PA2760 – Probable outer membrane protein in Pseudomonas aeruginosa

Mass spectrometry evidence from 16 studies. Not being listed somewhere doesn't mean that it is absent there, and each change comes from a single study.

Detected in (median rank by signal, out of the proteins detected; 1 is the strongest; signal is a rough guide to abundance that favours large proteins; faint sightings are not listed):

intracellular in epithelial cells (Pseudomonas aeruginosa with Homo sapiens) [no. 160 of 4200 (1 study)]
cultured cells [no. 160 of 2800 (11 studies, middle half 100 to 220)]
cultured cells (Pseudomonas aeruginosa with Pseudomonas phage phiKZ) [no. 450 of 3000 (2 studies, 100 to 800)]
cultured cells (Pseudomonas aeruginosa with Pseudomonas phage WCHPA-P1) [no. 490 of 3400 (1 study)]

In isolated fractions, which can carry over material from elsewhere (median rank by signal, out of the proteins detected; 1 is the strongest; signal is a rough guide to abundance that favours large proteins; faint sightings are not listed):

cultured cells, membranes [no. 5 of 430 (1 study)]
cultured cells, extracellular vesicles [no. 86 of 1500 (2 studies, 16 to 160)]

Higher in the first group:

Pseudomonas aeruginosa clinical isolate LESB58 grown in cation-adjusted Mueller-Hinton broth | carbenicillin (4 h) vs untreated 4 h control | 1.6x (n=4)

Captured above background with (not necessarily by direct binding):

probe-labelled, biotin-enriched proteins from Pseudomonas aeruginosa PAO1 cells | heme probe IW02 vs DMSO | 7.7x (n=4)